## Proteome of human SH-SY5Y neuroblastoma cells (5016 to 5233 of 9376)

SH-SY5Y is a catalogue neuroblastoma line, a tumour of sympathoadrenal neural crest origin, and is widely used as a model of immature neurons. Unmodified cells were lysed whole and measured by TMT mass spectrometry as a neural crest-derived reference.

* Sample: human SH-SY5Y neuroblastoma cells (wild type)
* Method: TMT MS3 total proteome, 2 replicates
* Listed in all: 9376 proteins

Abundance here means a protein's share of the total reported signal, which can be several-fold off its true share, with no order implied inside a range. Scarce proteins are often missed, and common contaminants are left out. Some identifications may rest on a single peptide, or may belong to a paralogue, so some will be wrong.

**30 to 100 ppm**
Tyrosine-protein kinase ABL1 (ABL1) [P00519]; Acyl-CoA dehydrogenase family member 10 (ACAD10) [Q6JQN1]; Long-chain-fatty-acid--CoA ligase 6 (ACSL6) [Q9UKU0]; Adenosine deaminase (ADA) [P00813]; AKT-interacting protein (AKTIP) [Q9H8T0]; Alpha-ketoglutarate-dependent dioxygenase alkB homolog 4 (ALKBH4) [Q9NXW9]; AMP deaminase 1 (AMPD1) [P23109]; Aminomethyltransferase, mitochondrial (AMT) [P48728]; Putative ankyrin repeat domain-containing protein 20A4 (ANKRD20A4P) [Q4UJ75]; Anthrax toxin receptor 2 (ANTXR2) [P58335]; Amyloid beta precursor like protein 2 (APLP2) [Q06481]; Aprataxin (APTX) [Q7Z2E3]; Serine/threonine-protein kinase A-Raf (ARAF) [P10398]; Arginase-2, mitochondrial (ARG2) [P78540]; Armadillo repeat-containing X-linked protein 3 (ARMCX3) [Q9UH62]; Isoaspartyl peptidase/L-asparaginase (ASRGL1) [Q7L266]; Cyclic AMP-dependent transcription factor ATF-1 (ATF1) [P18846]; ATP synthase F(0) complex subunit C3, mitochondrial (ATP5MC3) [P48201]; V-type proton ATPase subunit S1 (ATP6AP1) [Q15904]; Renin receptor (ATP6AP2) [O75787]; Cell death regulator Aven (AVEN) [Q9NQS1]; Beta-1,4-galactosyltransferase 4 (B4GALT4) [O60513]; BBSome complex member BBS4 (BBS4) [Q96RK4]; Flavin reductase (NADPH) (BLVRB) [P30043]; BCL2/adenovirus E1B 19 kDa protein-interacting protein 3 (BNIP3) [Q12983]; BolA-like protein 1 (BOLA1) [Q9Y3E2]; Peregrin (BRPF1) [P55201]; UPF0690 protein C1orf52 (C1orf52) [Q8N6N3]; UPF0461 protein C5orf24 (C5orf24) [Q7Z6I8]; Bombesin receptor-activated protein C6orf89 (C6orf89) [Q6UWU4].
Calcium-binding and coiled-coil domain-containing protein 2 (CALCOCO2) [Q13137]; Caskin-2 (CASKIN2) [Q8WXE0]; Protein CBFA2T2 (CBFA2T2) [O43439]; E3 SUMO-protein ligase CBX4 (CBX4) [O00257]; Anaphase-promoting complex subunit CDC26 (CDC26) [Q8NHZ8]; Cell division control protein 45 homolog (CDC45) [O75419]; Cyclin-dependent kinase 4 (CDK4) [P11802]; Ceramide synthase 5 (CERS5) [Q8N5B7]; Ceramide synthase 6 (CERS6) [Q6ZMG9]; Cilia- and flagella-associated protein 43 (CFAP43) [Q8NDM7]; Choline/ethanolamine kinase (CHKB) [Q9Y259]; Cip1-interacting zinc finger protein (CIZ1) [Q9ULV3]; CAP-Gly domain-containing linker protein 4 (CLIP4) [Q8N3C7]; Metal transporter CNNM3 (CNNM3) [Q8NE01]; Atypical kinase COQ8A, mitochondrial (COQ8A) [Q8NI60]; Cystathionine gamma-lyase (CTH) [P32929]; Protocadherin-16 (DCHS1) [Q96JQ0]; Probable ATP-dependent RNA helicase DDX28 (DDX28) [Q9NUL7]; DENN domain-containing protein 2B (DENND2B) [P78524]; Derlin-1 (DERL1) [Q9BUN8]; Deubiquitinase DESI2 (DESI2) [Q9BSY9]; Probable ATP-dependent RNA helicase DHX34 (DHX34) [Q14147]; DnaJ homolog subfamily B member 14 (DNAJB14) [Q8TBM8]; Dedicator of cytokinesis protein 10 (DOCK10) [Q96BY6]; Dedicator of cytokinesis protein 9 (DOCK9) [Q9BZ29]; Dipeptidyl peptidase 8 (DPP8) [Q6V1X1]; Dysbindin (DTNBP1) [Q96EV8]; ER degradation-enhancing alpha-mannosidase-like protein 3 (EDEM3) [Q9BZQ6]; Ephrin-B1 (EFNB1) [P98172]; Eukaryotic translation initiation factor 4E-binding protein 2 (EIF4EBP2) [Q13542].
Histone acetyltransferase p300 (EP300) [Q09472]; Estrogen-related receptor gamma (ESRRG) [P62508]; Electron transfer flavoprotein-ubiquinone oxidoreductase, mitochondrial (ETFDH) [Q16134]; Histone-lysine N-methyltransferase EZH1 (EZH1) [Q92800]; Protein FAM210B, mitochondrial (FAM210B) [Q96KR6]; Adrenodoxin, mitochondrial (FDX1) [P10109]; Peptidyl-prolyl cis-trans isomerase FKBP11 (FKBP11) [Q9NYL4]; Peptidyl-prolyl cis-trans isomerase FKBP1A (FKBP1A) [P62942]; Choline/ethanolamine transporter FLVCR1 (FLVCR1) [Q9Y5Y0]; N-acetylgalactosamine kinase (GALK2) [Q01415]; Golgi-associated plant pathogenesis-related protein 1 (GLIPR2) [Q9H4G4]; Glycolipid transfer protein (GLTP) [Q9NZD2]; Guanine nucleotide-binding protein-like 3-like protein (GNL3L) [Q9NVN8]; Glucosamine-6-phosphate deaminase 2 (GNPDA2) [Q8TDQ7]; Glycogen synthase kinase-3 beta (GSK3B) [P49841]; Transcription initiation factor IIA subunit 1 (GTF2A1) [P52655]; HEAT repeat-containing protein 5A (HEATR5A) [Q86XA9]; Heme-binding protein 1 (HEBP1) [Q9NRV9]; Adenosine 5'-monophosphoramidase HINT3 (HINT3) [Q9NQE9]; Protein HIRA (HIRA) [P54198]; Hemicentin-1 (HMCN1) [Q96RW7]; (3R)-3-hydroxyacyl-CoA dehydrogenase (HSD17B8) [Q92506]; 3 beta-hydroxysteroid dehydrogenase/Delta 5-->4-isomerase type 1 (HSD3B1) [P14060]; Serine protease HTRA2, mitochondrial (HTRA2) [O43464]; Protein-S-isoprenylcysteine O-methyltransferase (ICMT) [O60725]; Insulin-like growth factor 1 receptor (IGF1R) [P08069]; Chromatin-remodeling ATPase INO80 (INO80) [Q9ULG1]; Inositol polyphosphate-4-phosphatase type I A (INPP4A) [Q96PE3]; Inositol-tetrakisphosphate 1-kinase (ITPK1) [Q13572]; Janus kinase and microtubule-interacting protein 1 (JAKMIP1) [Q96N16].
Katanin p80 WD40 repeat-containing subunit B1 (KATNB1) [Q9BVA0]; Kelch repeat and BTB domain-containing protein 11 (KBTBD11) [O94819]; ER lumen protein-retaining receptor 2 (KDELR2) [P33947]; Lysine-specific histone demethylase 2 (KDM1B) [Q8NB78]; Lysine-specific demethylase 4B (KDM4B) [O94953]; Lysine-specific demethylase 5B (KDM5B) [Q9UGL1]; Protein KHNYN (KHNYN) [O15037]; Lethal(3)malignant brain tumor-like protein 2 (L3MBTL2) [Q969R5]; Protein lin-9 homolog (LIN9) [Q5TKA1]; Volume-regulated anion channel subunit LRRC8C (LRRC8C) [Q8TDW0]; MAD2L1-binding protein (MAD2L1BP) [Q15013]; E3 ubiquitin-protein transferase MAEA (MAEA) [Q7L5Y9]; Mannosyl-oligosaccharide 1,2-alpha-mannosidase IB (MAN1A2) [O60476]; Amine oxidase [flavin-containing] B (MAOB) [P27338]; Mitogen-activated protein kinase kinase kinase 2 (MAP3K2) [Q9Y2U5]; Mitogen-activated protein kinase kinase kinase 5 (MAP3K5) [Q99683]; Methylmalonyl-CoA epimerase, mitochondrial (MCEE) [Q96PE7]; Magnesium-dependent phosphatase 1 (MDP1) [Q86V88]; Mediator of RNA polymerase II transcription subunit 18 (MED18) [Q9BUE0]; Mediator of RNA polymerase II transcription subunit 22 (MED22) [Q15528]; Mediator of RNA polymerase II transcription subunit 28 (MED28) [Q9H204]; Maternal embryonic leucine zipper kinase (MELK) [Q14680]; Mitoguardin 1 (MIGA1) [Q8NAN2]; MOB kinase activator 2 (MOB2) [Q70IA6]; Small ribosomal subunit protein uS3m (MRPS24) [Q96EL2]; Myb/SANT-like DNA-binding domain-containing protein 2 (MSANTD2) [Q6P1R3]; Mitochondrial ubiquitin ligase activator of NFKB 1 (MUL1) [Q969V5]; Myosin-1 (MYH1) [P12882]; N-alpha-acetyltransferase 30 (NAA30) [Q147X3]; SOSS complex subunit B1 (NABP2) [Q9BQ15].
H/ACA ribonucleoprotein complex non-core subunit NAF1 (NAF1) [Q96HR8]; NADH dehydrogenase [ubiquinone] 1 alpha subcomplex assembly factor 3 (NDUFAF3) [Q9BU61]; Nuclear factor related to kappa-B-binding protein (NFRKB) [Q6P4R8]; Nuclear transcription factor Y subunit alpha (NFYA) [P23511]; Nuclear transcription factor Y subunit gamma (NFYC) [Q13952]; Uncharacterized protein NKAPD1 (NKAPD1) [Q6ZUT1]; NF-kappa-B inhibitor-interacting Ras-like protein 1 (NKIRAS1) [Q9NYS0]; Nucleoside diphosphate kinase 3 (NME3) [Q13232]; Neuroplastin (NPTN) [Q9Y639]; Nuclear exosome regulator NRDE2 (NRDE2) [Q9H7Z3]; Nurim (NRM) [Q8IXM6]; Protein N-terminal asparagine amidohydrolase (NTAN1) [Q96AB6]; Endonuclease III-like protein 1 (NTHL1) [P78549]; Obscurin (OBSCN) [Q5VST9]; Oligosaccharyltransferase complex subunit OSTC (OSTC) [Q9NRP0]; OTU domain-containing protein 7B (OTUD7B) [Q6GQQ9]; Polyadenylate-binding protein-interacting protein 2 (PAIP2) [Q9BPZ3]; Protein PAT1 homolog 1 (PATL1) [Q86TB9]; Pterin-4-alpha-carbinolamine dehydratase (PCBD1) [P61457]; Phosphatidylcholine transfer protein (PCTP) [Q9UKL6]; Progesterone-induced-blocking factor 1 (PIBF1) [Q8WXW3]; PIN2/TERF1-interacting telomerase inhibitor 1 (PINX1) [Q96BK5]; 1-phosphatidylinositol 4,5-bisphosphate phosphodiesterase eta-1 (PLCH1) [Q4KWH8]; RelA-associated inhibitor (PPP1R13L) [Q8WUF5]; PR domain zinc finger protein 10 (PRDM10) [Q9NQV6]; Serine/threonine-protein kinase D1 (PRKD1) [Q15139]; PH and SEC7 domain-containing protein 3 (PSD3) [Q9NYI0]; Proteasome assembly chaperone 3 (PSMG3) [Q9BT73]; 6-pyruvoyl tetrahydrobiopterin synthase (PTS) [Q03393]; PWWP domain-containing protein 2A (PWWP2A) [Q96N64].
PX domain-containing protein kinase-like protein (PXK) [Q7Z7A4]; Cell cycle checkpoint protein RAD1 (RAD1) [O60671]; Cell cycle checkpoint protein RAD17 (RAD17) [O75943]; Helicase ARIP4 (RAD54L2) [Q9Y4B4]; Ran-binding protein 9 (RANBP9) [Q96S59]; Rap1 GTPase-activating protein 1 (RAP1GAP) [P47736]; Rap guanine nucleotide exchange factor 4 (RAPGEF4) [Q8WZA2]; Rho-related GTP-binding protein RhoB (RHOB) [P62745]; RING finger protein 11 (RNF11) [Q9Y3C5]; RPA-interacting protein (RPAIN) [Q86UA6]; Ribonuclease P protein subunit p25 (RPP25) [Q9BUL9]; Active regulator of SIRT1 (RPS19BP1) [Q86WX3]; Ras-related GTP-binding protein B (RRAGB) [Q5VZM2]; Ribonucleoside-diphosphate reductase subunit M2 B (RRM2B) [Q7LG56]; NAD(P)H oxidoreductase RTN4IP1, mitochondrial (RTN4IP1) [Q8WWV3]; Syndecan-1 (SDC1) [P18827]; Sentrin-specific protease 1 (SENP1) [Q9P0U3]; Sentrin-specific protease 6 (SENP6) [Q9GZR1]; Serine incorporator 1 (SERINC1) [Q9NRX5]; SH3 domain-containing kinase-binding protein 1 (SH3KBP1) [Q96B97]; Sodium-dependent multivitamin transporter (SLC5A6) [Q9Y289]; N-lysine methyltransferase SMYD2 (SMYD2) [Q9NRG4]; Sorting nexin-14 (SNX14) [Q9Y5W7]; Sorting nexin-30 (SNX30) [Q5VWJ9]; Translocon-associated protein subunit alpha (SSR1) [P43307]; Alpha-N-acetylneuraminate alpha-2,8-sialyltransferase ST8SIA3 (ST8SIA3) [O43173]; Syntaxin-10 (STX10) [O60499]; Synapsin-2 (SYN2) [Q92777]; Serine/threonine-protein kinase TAO2 (TAOK2) [Q9UL54]; TBC1 domain family member 16 (TBC1D16) [Q8TBP0].
TATA-box-binding protein (TBP) [P20226]; Teneurin-3 (TENM3) [Q9P273]; Transcription factor E3 (TFE3) [P19532]; THAP domain-containing protein 11 (THAP11) [Q96EK4]; Transmembrane emp24 domain-containing protein 5 (TMED5) [Q9Y3A6]; Transmembrane protein 131 (TMEM131) [Q92545]; Transmembrane protein 87A (TMEM87A) [Q8NBN3]; Trimethyllysine dioxygenase, mitochondrial (TMLHE) [Q9NVH6]; Tensin-1 (TNS1) [Q9HBL0]; Target of Myb1 membrane trafficking protein (TOM1) [O60784]; Tubulin polymerization-promoting protein (TPPP) [O94811]; Trafficking protein particle complex subunit 1 (TRAPPC1) [Q9Y5R8]; Trafficking protein particle complex subunit 14 (TRAPPC14) [Q8WVR3]; E3 ubiquitin-protein ligase TRIM65 (TRIM65) [Q6PJ69]; tRNA 2'-phosphotransferase 1 (TRPT1) [Q86TN4]; Pseudouridylate synthase TRUB2, mitochondrial (TRUB2) [O95900]; U5 small nuclear ribonucleoprotein TSSC4 (TSSC4) [Q9Y5U2]; Dual specificity protein kinase TTK (TTK) [P33981]; tRNA wybutosine-synthesizing protein 3 homolog (TYW3) [Q6IPR3]; Ubiquitin-associated domain-containing protein 1 (UBAC1) [Q9BSL1]; Ubiquitin-associated protein 1 (UBAP1) [Q9NZ09]; Ubiquitin-conjugating enzyme E2 G2 (UBE2G2) [P60604]; Ubiquitin-fold modifier 1 (UFM1) [P61960]; Vacuolar protein sorting-associated protein 72 homolog (VPS72) [Q15906]; Visinin-like protein 1 (VSNL1) [P62760]; WASH complex subunit 3 (WASHC3) [Q9Y3C0]; WD repeat-containing protein 41 (WDR41) [Q9HAD4]; Serine/threonine-protein kinase WNK3 (WNK3) [Q9BYP7]; E3 ubiquitin-protein ligase XIAP (XIAP) [P98170]; Xaa-Pro aminopeptidase 3 (XPNPEP3) [Q9NQH7].
Protein YIPF1 (YIPF1) [Q9Y548]; Zinc finger CCCH domain-containing protein 8 (ZC3H8) [Q8N5P1]; Zinc finger CCHC domain-containing protein 9 (ZCCHC9) [Q8N567]; Zinc finger protein-like 1 (ZFPL1) [O95159]; Zinc finger protein 112 (ZNF112) [Q9UJU3]; Zinc finger protein OZF (ZNF146) [Q15072]; Zinc finger protein 8 (ZNF8) [P17098]; Box C/D snoRNA protein 1 (ZNHIT6) [Q9NWK9].